== Mus musculus Snx4 (Sorting nexin-4) [Q91YJ2] ==

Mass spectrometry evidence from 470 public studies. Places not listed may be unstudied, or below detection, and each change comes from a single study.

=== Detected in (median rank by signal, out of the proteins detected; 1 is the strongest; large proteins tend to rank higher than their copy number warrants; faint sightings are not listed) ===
  reprogrammed hepatocytes [#320 of 3800 (1 study)]
  podocytes [#490 of 7400 (1 study)]
  pericytes [#660 of 5000 (1 study)]
  RAW264.7 cells (Mus musculus with Streptococcus suis) [#510 of 2800 (1 study)]
  type II pneumocytes [#460 of 1600 (1 study)]
  cortical astrocytes [#1000 of 6500 (1 study)]
  Neuro-2a cells [#1200 of 7200 (2 studies, 490 to 1800)]
  tenocytes [#1100 of 6200 (1 study)]
  midbrain [#1100 of 5100 (1 study)]
  primary neurons [#1500 of 9200 (1 study)]
  hypothalamus [#1200 of 6000 (7 studies, 720 to 2100)]
  bone marrow pro/pre-B cells [#1000 of 4200 (1 study)]
  calvarial osteoblasts [#1200 of 4800 (1 study)]
  immortalized macrophages [#1000 of 3400 (2 studies)]
  hippocampal neurons [#1500 of 7300 (2 studies, 1200 to 1700)]
  macrophages [#1300 of 5500 (2 studies, 1000 to 1500)]
  nucleus accumbens [#1300 of 5400 (1 study)]
  blood myeloid cells [#1400 of 6000 (1 study)]
  peripheral nerve [#980 of 2900 (1 study)]
  Hoxb8-derived macrophages [#1300 of 5100 (2 studies, 1100 to 1600)]
  lung fibroblasts [#1600 of 7100 (1 study)]
  jejunum [#1600 of 6700 (2 studies, 1400 to 1900)]
  cortex [#1500 of 5400 (2 studies, 1400 to 1500)]
  thalamus [#1900 of 8800 (1 study)]
  CLU177 cells [#1400 of 4100 (1 study)]
  large intestine [#1800 of 7300 (1 study)]
  embryonic fibroblasts [#1500 of 5000 (25 studies, middle half 1200 to 1800)]
  C2C12 cells [#1700 of 6100 (2 studies, 1600 to 1800)]
  kidney [#1700 of 5700 (21 studies, middle half 1500 to 1900)]
  MIN6 cells [#1700 of 5600 (2 studies, 1100 to 2300)]
  cultured microglia [#1900 of 7000 (1 study)]
  pancreatic islets [#1900 of 7200 (4 studies, 1300 to 2300)]
  abscess interface (Mus musculus with Staphylococcus aureus) [#1100 of 2200 (1 study)]
  N9 microglia [#1800 of 6300 (1 study)]
  B16-F10 cells [#2000 of 7400 (1 study)]
  aortic arch [#950 of 1700 (1 study)]
  fibroblasts [#1800 of 6400 (2 studies, 980 to 2700)]
  alveolar type 2 cells [#1400 of 3700 (1 study)]
  C2C12 myotubes [#1400 of 3700 (4 studies, 1200 to 1600)]
  corpus callosum [#1700 of 5100 (2 studies, 1300 to 2000)]
  cardiac endothelial cells [#1100 of 2100 (1 study)]
  glomeruli [#2400 of 9700 (1 study)]
  skin fibroblasts [#1800 of 5400 (1 study)]
  kidney tubules [#1900 of 6100 (2 studies, 1600 to 2200)]
  brain [#1700 of 5000 (42 studies, middle half 1500 to 2100)]
  sciatic nerve [#1800 of 5500 (6 studies, 870 to 2400)]
  RAW264.7 cells [#1700 of 4900 (5 studies, 1300 to 2800)]
  cerebellum [#1800 of 5500 (9 studies, middle half 1600 to 2400)]
  hippocampus [#1700 of 4800 (33 studies, middle half 1500 to 2000)]
  primary myoblasts [#1900 of 6000 (1 study)]
  GT1-7 cells [#1500 of 3700 (1 study)]
  ileum [#2000 of 6100 (1 study)]
  cardiac outflow tract [#2000 of 6200 (1 study)]
  peritoneal macrophages [#2100 of 6800 (1 study)]
  subcutaneous adipose tissue [#2400 of 8700 (1 study)]
  cortical neurons [#1800 of 4900 (7 studies, 1000 to 2600)]
  intestinal organoids [#1900 of 5300 (2 studies, 1100 to 2700)]
  striatum [#2000 of 5700 (7 studies, 1100 to 2700)]
  B16 cells [#2000 of 5600 (1 study)]
  BV-2 cells [#2100 of 6200 (3 studies, 1500 to 2400)]
  frontal cortex [#2000 of 5400 (2 studies, 1200 to 2700)]
  testis [#2500 of 8400 (3 studies, 1900 to 5300)]
  pancreatic epithelial cells [#2000 of 5400 (1 study)]
  iKras PDAC cells [#1900 of 5100 (1 study)]
  bone marrow-derived macrophages [#2000 of 5600 (10 studies, middle half 1600 to 2300)]
  cerebral cortex [#1900 of 4800 (14 studies, middle half 1600 to 2100)]
  NIH-3T3 cells [#1900 of 4900 (5 studies, 1500 to 2500)]
  gonadal adipose tissue [#2200 of 6400 (1 study)]
  liver sinusoidal endothelial cells [#2200 of 6500 (1 study)]
  subcutaneous white adipose tissue [#2200 of 6100 (3 studies, 2100 to 3500)]
  immortalized bone marrow-derived macrophages [#1800 of 4400 (5 studies, 1600 to 2800)]
  cortico-hippocampal neurons [#1700 of 3800 (1 study)]
  proximal colon [#2100 of 5900 (1 study)]
  epididymal white adipose tissue [#2100 of 5500 (4 studies, 1700 to 3100)]
  kidney glomerulus [#2600 of 8800 (1 study)]
  bone marrow inflammatory monocytes [#2300 of 6700 (1 study)]
  blastocyst [#2000 of 5200 (2 studies, 1600 to 2500)]
  ventral tegmental area [#1600 of 3200 (1 study)]
  mixed forebrain culture [#1600 of 3300 (1 study)]
  hepatoma cells [#2700 of 8600 (1 study)]
  kidney cortex [#1200 of 1800 (1 study)]
  circle of Willis [#1800 of 4000 (1 study)]
  lung adenocarcinoma cells [#2200 of 5500 (1 study)]
  prefrontal cortex [#2100 of 5100 (3 studies, 1800 to 2200)]
  Hepa 1-6 cells [#2600 of 7800 (1 study)]
  IMG microglial cells [#2600 of 7700 (2 studies, 2100 to 3200)]
  spinal cord macrophages [#2700 of 8400 (1 study)]
  splenic red pulp macrophages [#2400 of 6400 (1 study)]
  Purkinje cells [#1600 of 2600 (1 study)]
  LLC cells [#2300 of 5500 (1 study)]
  visceral adipose tissue [#2500 of 6300 (2 studies, 2400 to 2500)]
  lung [#2500 of 6300 (14 studies, middle half 1800 to 2700)]
  small intestine [#2500 of 6000 (2 studies, 1500 to 3400)]
  intestine [#2800 of 7600 (3 studies, 2100 to 2900)]
  muscle stem cells [#2700 of 6900 (1 study)]
  cultured hippocampal neurons [#2100 of 4400 (1 study)]
  distal colon [#2500 of 6000 (1 study)]
  activated B cells [#2900 of 7800 (2 studies, 2200 to 3500)]
  hippocampal CA pyramidal cell layer [#2000 of 3800 (1 study)]
  lung tumor [#2300 of 5000 (2 studies, 1600 to 3000)]
  colon epithelial cells [#2500 of 5800 (4 studies, 1600 to 2600)]
  spinal cord neural stem cells [#2400 of 5400 (1 study)]
  spleen B cells [#2500 of 5900 (2 studies, 2400 to 2600)]
  spinal cord [#1900 of 3400 (4 studies, 1600 to 2200)]
  dentate gyrus granule cell layer [#2000 of 3700 (1 study)]
  dentate gyrus [#2300 of 4700 (1 study)]
  thoracic aorta [#3000 of 7900 (1 study)]
  primary hepatocytes [#2400 of 4900 (2 studies, 2000 to 2700)]
  brainstem [#2400 of 5000 (2 studies, 2000 to 2800)]
  E0771 cells [#2600 of 6000 (1 study)]
  preosteoclasts [#2500 of 5600 (1 study)]
  diaphragm [#2700 of 6100 (1 study)]
  retina [#2900 of 7300 (3 studies, 2900 to 3700)]
  intestinal crypts [#2100 of 3800 (2 studies, 1800 to 2500)]
  lymph node fibroblastic reticular cells [#1800 of 2800 (1 study)]
  peritoneal exudate cells [#2400 of 4700 (1 study)]
  mIMCD-3 cells [#2500 of 5100 (2 studies, 2200 to 2800)]
  spleen [#2800 of 6600 (9 studies, middle half 2800 to 3400)]
  liver [#2600 of 5600 (56 studies, middle half 2200 to 3100)]
  morula [#2300 of 4300 (2 studies, 1400 to 3300)]
  cortical neurons (Mus musculus with West Nile virus) [#2500 of 4800 (1 study)]
  AML cells [#2700 of 5600 (1 study)]
  glomerular endothelial cells [#2300 of 4000 (1 study)]
  B cells [#3000 of 6800 (2 studies, 2500 to 3400)]
  gonadal white adipocytes [#3200 of 7600 (1 study)]
  hippocampal graft (Homo sapiens with Mus musculus) [#3200 of 7600 (1 study)]
  peritoneal mast cells [#2500 of 4700 (1 study)]
  cecum [#2400 of 4200 (1 study)]
  small intestine epithelium [#2400 of 4200 (2 studies, 1900 to 2900)]
  quadriceps muscle [#2300 of 4000 (1 study)]
  forebrain [#3200 of 7600 (1 study)]
  bone marrow [#3200 of 7600 (2 studies, 2600 to 3800)]
  pancreatic cancer cells [#3100 of 7100 (1 study)]
  alveolar macrophages [#2400 of 4000 (1 study)]
  paw skin [#3100 of 6900 (2 studies, 3000 to 3200)]
  AML12 cells [#2900 of 5800 (2 studies, 2800 to 3000)]
  liver endothelial cells [#2400 of 4100 (1 study)]
  astrocytes [#3100 of 6800 (2 studies, 2300 to 3900)]
  NSC-34 cells [#3000 of 6300 (1 study)]
  spermatogonia [#2900 of 5900 (2 studies, 2700 to 3100)]
  cortical cultures [#2500 of 4200 (1 study)]
  kidney medullary cells [#2500 of 4200 (1 study)]
  colon [#3400 of 7500 (5 studies, 1800 to 5100)]
  hepatocytes [#3300 of 7100 (2 studies, 3100 to 3500)]
  NCU10K cells [#2300 of 3600 (1 study)]
  soleus muscle [#2700 of 4800 (1 study)]
  stomach [#3500 of 7700 (3 studies, 2500 to 4100)]
  liver-recruited macrophages [#2700 of 4600 (1 study)]
  cortical cultures (Mus musculus with Human alphaherpesvirus 1) [#2500 of 4100 (1 study)]
  hematopoietic progenitor cells [#3200 of 6600 (1 study)]
  aorta [#2700 of 4600 (2 studies, 2600 to 2800)]
  neuroblastoma tumor [#3600 of 8200 (2 studies, 3200 to 4000)]
  dorsal root ganglion [#3600 of 7900 (3 studies, 1900 to 3800)]
  glomerulus [#2900 of 5100 (4 studies, 2400 to 3500)]
  blood progenitor cells [#3700 of 8300 (1 study)]
  microglia [#3200 of 6100 (6 studies, 2400 to 4200)]
  brown adipose tissue [#3700 of 7900 (1 study)]
  heart left ventricle [#3000 of 5100 (1 study)]
  intestinal epithelial cells [#3500 of 7300 (1 study)]
  right atrium [#3100 of 5500 (2 studies, 2700 to 3500)]
  tendon [#2500 of 3600 (1 study)]
  embryo head [#3600 of 7400 (1 study)]
  small cell lung cancer cells [#3200 of 5700 (1 study)]
  ML-1 cells [#3600 of 7000 (1 study)]
  left atrium [#3200 of 5300 (2 studies, 2900 to 3400)]
  gastruloids [#3200 of 5500 (1 study)]
  embryonic stem cells [#3300 of 5700 (14 studies, middle half 3200 to 3500)]
  late 2-cell embryo [#3200 of 5200 (2 studies, 2900 to 3500)]
  late 1-cell embryo [#3200 of 5200 (2 studies, 3000 to 3400)]
  somites [#3900 of 7500 (1 study)]
  J774A.1 cells [#3500 of 5900 (1 study)]
  nucleus pulposus [#2900 of 4300 (1 study)]
  heart [#3600 of 6200 (4 studies, 3400 to 3900)]
  CD8+ T cells [#4000 of 7700 (3 studies, 3100 to 4300)]
  pancreas [#3900 of 7400 (2 studies, 3800 to 4100)]
  spinal cord stem cell cultures [#4000 of 7700 (1 study)]
  MH22a cells [#3600 of 6300 (1 study)]
  pluripotent stem cells [#3800 of 7000 (1 study)]
  MEF cells [#3300 of 5100 (1 study)]
  Paneth cells [#3100 of 4600 (1 study)]
  Ba/F3 cells [#3400 of 5300 (2 studies, 3300 to 3500)]
  head [#3600 of 5800 (1 study)]
  left ventricle [#3200 of 4800 (2 studies)]
  BMA3.1A7 cells [#3500 of 5500 (1 study)]
  forebrain excitatory neurons [#3200 of 4700 (1 study)]
  bEnd.3 cells [#3500 of 5600 (1 study)]
  right ventricle [#3400 of 5100 (1 study)]
  anterior presomitic mesoderm [#4100 of 7500 (1 study)]
  mini-oocytes [#3700 of 6000 (1 study)]
  spermatocytes [#4000 of 7000 (1 study)]
  posterior presomitic mesoderm [#4200 of 7400 (1 study)]
  embryo [#3600 of 5400 (2 studies, 3500 to 3600)]
  ovary [#4000 of 6900 (2 studies, 3300 to 4700)]
  LM3 cells [#3700 of 5800 (1 study)]
  pancreatic cancer organoids [#3500 of 5100 (1 study)]
  thymus [#4300 of 7900 (2 studies, 3700 to 5000)]
  colon epithelium (Mus musculus with Citrobacter rodentium) [#3900 of 6300 (1 study)]
  brain endothelial cells [#3700 of 5500 (1 study)]
  mast cells [#4200 of 6600 (1 study)]
  adipose tissue [#4300 of 6500 (1 study)]
  forearm bone [#4300 of 6400 (1 study)]
  Th2 cells [#4800 of 7200 (1 study)]

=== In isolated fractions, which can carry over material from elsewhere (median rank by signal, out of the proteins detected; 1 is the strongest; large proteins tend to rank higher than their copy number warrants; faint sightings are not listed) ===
  pancreatic cancer cell lines, culture medium [#150 of 650 (1 study)]
  reprogrammed hepatocytes, culture medium [#240 of 1700 (1 study)]
  bone marrow-derived macrophages, phagosomes [#360 of 2100 (1 study)]
  embryonic fibroblasts, membranes [#700 of 3700 (1 study)]
  primary myoblasts, cytoplasm [#770 of 3800 (1 study)]
  embryonic fibroblasts, cytoplasm [#590 of 2000 (1 study)]
  cortical neuron neurites, neurites [#990 of 4500 (1 study)]
  brain, synaptoneurosomes [#1000 of 4300 (1 study)]
  cerebral cortex, synaptoneurosomes [#1600 of 8600 (1 study)]
  mesothelial cells, membranes [#1400 of 6000 (1 study)]
  kidney, nuclear extract [#1500 of 7200 (1 study)]
  C2C12 cells, cytoplasm [#1600 of 6900 (1 study)]
  hippocampus, synaptosomes [#1400 of 4900 (2 studies, 1400 to 1500)]
  cerebral cortex, synaptosomes [#1700 of 6400 (2 studies, 1400 to 2000)]
  hippocampus, cytosol [#2000 of 7800 (1 study)]
  lung, nuclear extract [#2000 of 7400 (1 study)]
  bone marrow, cytoplasm [#2200 of 8000 (1 study)]
  cerebral cortex, cytosol [#2300 of 8200 (1 study)]
  brain microvessels, microvascular fragments [#2600 of 9100 (1 study)]

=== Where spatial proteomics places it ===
  cytoplasm (UniProt gives early endosome and early endosome membrane) [liver]

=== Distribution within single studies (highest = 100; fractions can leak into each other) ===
  blastocyst 100, 8-cell embryo 61, morula 51, late 1-cell embryo 48, down to 4-cell embryo 37
  cultured microglia 100, BV-2 cells 84, microglia 9
  kidney 100, brain 89, liver 50
  brain 100, kidney 91, small intestine 70, lung 65, down to heart 23
  dorsal spinal cord 100, sciatic nerve 91, paw skin 54, dorsal root ganglion 46

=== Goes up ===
  mouse oocytes and preimplantation embryos; 8-cell embryo vs 4-cell embryo: 1.5x (n=3)
  membrane fraction of bone marrow cells from INR leukemic mice co-cultured with bone marrow endothelial cells; Compound 27 Elovl1 inhibitor (7 days) vs vehicle: 1.6x (n=3)
  epididymal visceral white adipose tissue of mice; 4 weeks high-fat diet then 4 weeks chow vs 8 weeks regular chow: 2.6x (n=5)
  medium conditioned for 24 h by gonadal white adipose tissue adipocytes from high-fat-diet-fed mice; medium from Atg7 knockout adipocytes vs medium from wild type adipocytes, both on high-fat diet: 2x (n=4)
  heart tissue of mice; heterozygous Chchd10 mutant knock-in vs wild type: 1.3x (n=4)
  hearts of mice; AAV wild-type Rbm20 vs PBS, in wild-type mice: 1.3x (n=4)
  hearts of mice; Rbm20-R636Q homozygous (DCM) vs wild type, both given PBS: 1.3x (n=4)
  NP-40 soluble fraction of left ventricles of 14-17 week old mice; Rbm20 R636Q knock-in vs wild type: 1.4x (n=6)
  cytoplasmic fraction of livers from 3-month-old C57BL/6 mice; hepatocyte-specific Atg7 knockout vs control: 1.9x
  oocyte-like cells (mini-oocytes) induced in culture from mouse embryonic stem cells vs fully grown oocytes collected from ovaries of mice; 4F mini-oocytes (day 21) vs in vivo fully grown oocytes: 1.9x (n=3)
  oocyte-like cells (mini-oocytes) induced in culture from mouse embryonic stem cells vs fully grown oocytes collected from ovaries of mice; 8F mini-oocytes (day 21) vs in vivo fully grown oocytes: 2.5x (n=3)
  mouse NIH-3T3 fibroblasts; valinomycin vs vehicle: 2.7x (n=3)
  primary hepatocytes isolated from liver of adult male C57BL/6NTac mice and 2D-cultured vs liver of adult male C57BL/6NTac mice; 24 h 2D culture of primary hepatocytes vs whole liver: 2.7x (n=8)
  right ventricle of mice; Pkp2 conditional knockout vs control: 1.4x (n=5)

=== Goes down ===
  secreted proteins in concentrated culture supernatant of mouse 9091 pancreatic cancer cells; trametinib plus nintedanib (3 days) vs untreated: 3.8x (n=3)
  secreted proteins in concentrated culture supernatant of mouse 9091 pancreatic cancer cells; trametinib plus nintedanib (7 days) vs untreated: 3.8x (n=3)
  primary B cells from mouse lymph nodes, activated in culture; LPS + IL-4 stimulation vs naive: 1.9x (n=3)
  B cells purified from lymph nodes of adult C57BL/6 mice; anti-CD40 + IL-4 (40 h) vs naive: 2.4x (n=3)
  B cells purified from lymph nodes of adult C57BL/6 mice; anti-IgM (40 h) vs naive: 1.7x (n=3)
  B cells purified from lymph nodes of adult C57BL/6 mice; anti-IgM + anti-CD40 (40 h) vs naive: 2.2x (n=3)
  B cells purified from lymph nodes of adult C57BL/6 mice; anti-IgM + anti-CD40 + IL-4 (40 h) vs naive: 2.4x (n=3)
  B cells purified from lymph nodes of adult C57BL/6 mice; anti-IgM + IL-4 (40 h) vs naive: 2.1x (n=3)
  sorted CD45-intermediate B220-intermediate IgM-negative pro- and pre-B cell precursors from bone marrow of mice; leukemia with heterozygous mutant IL7R vs control pro/pre-B cells: 2.1x (n=3)
  EpCAM+ colonic epithelial cells sorted from distal colon of C57BL/6 mice; wild-type C. rodentium-attached cells (6 dpi) vs uninfected: 1.7x (n=3)
  EpCAM+ colonic epithelial cells sorted from distal colon of C57BL/6 mice; CRM12 C. rodentium-attached cells (6 dpi) vs uninfected: 1.9x (n=3)
  in vitro activated cytotoxic T lymphocytes from mouse, maintained in IL-2; Usp30 knockout vs wild type, IL-2 maintained: 1.7x (n=4)
  in vitro activated cytotoxic T lymphocytes from mouse, maintained in IL-2; Usp30 knockout vs wild type, both restimulated with anti-CD3 for 4.5 h: 2.1x (n=4)
  in vitro activated cytotoxic T lymphocytes from mouse, maintained in IL-2; Usp30 knockout vs wild type, both restimulated with anti-CD3 for 4.5 h plus cycloheximide: 2.1x (n=4)
  mouse embryonic stem cells (E14TG2a) differentiated towards epiblast-like cells; 72 h of epiblast-like cell induction vs untreated: 1.7x (n=4)
  mouse E14Tg2a embryonic stem cells; serum/LIF steady state vs 2iL ground state: 1.6x (n=3)
  immortalized mouse macrophages with CRISPR MARCKS knockout; LPS (6 h) vs untreated, in MARCKS knockout cells: 2.1x (n=3)
  immortalized mouse macrophages with CRISPR MARCKS knockout; LPS (24 h) vs untreated, in MARCKS knockout cells: 2.5x (n=3)
  kidney of adult mice; unilateral ureteral obstruction vs sham operation: 1.6x (n=5)
  cytoplasmic fraction of livers from 3-month-old C57BL/6 mice; p62 T352A knock-in vs p62 wild type, both with hepatocyte Atg7 knockout: 1.7x
  oocytes isolated from mouse ovaries; postnatal day 5 vs day 2: 1.6x (n=6)

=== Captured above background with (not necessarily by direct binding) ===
  streptavidin pull-downs of APEX2-biotinylated proteins from the striatum of adult mice with Anxa1-Cre-targeted dopamine axons; Anxa1-Cre APEX2 pull-down vs Cre-negative control, Lrrk2 G2019S vehicle: 6.7x (n=3)

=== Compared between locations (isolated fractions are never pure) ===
  Mus musculus; brain capillary fraction vs whole brain lysate: 3.4x lower (n=4)
  Mus musculus; isolated brain endothelial cells vs full brain tissue: 3x lower (n=4)
  Mus musculus; distal vs proximal colon epithelium: 1.6x lower (n=4)
  Mus musculus; dorsal spinal cord vs dorsal root ganglia: 2.2x higher (n=6)
  Mus musculus nuclear extract; kidney vs liver, ZT4: 2.6x higher (n=3)
  Mus musculus nuclear extract; kidney vs liver, ZT7: 2.5x higher (n=3)
  Mus musculus nuclear extract; kidney vs liver, ZT10: 2.6x higher (n=3)
  Mus musculus; liver vs brain: 1.5x lower (n=2)
  Mus musculus; liver vs brain: 1.8x lower (n=2)
  Mus musculus nuclear extract; lung vs liver, ZT7: 2.1x higher (n=3)
  Mus musculus; mesangial cells vs endothelial cells: 1.9x lower (n=5)
  mouse neural stem cells; nucleus vs whole cell input: 1.9x lower (n=4)
  mouse neural stem cells; nucleus vs cytosol: 1.9x lower (n=4)
  Mus musculus; pDC vs cDC1: 6.6x higher (n=4)
  Mus musculus; podocytes vs endothelial cells: 2.9x lower (n=5)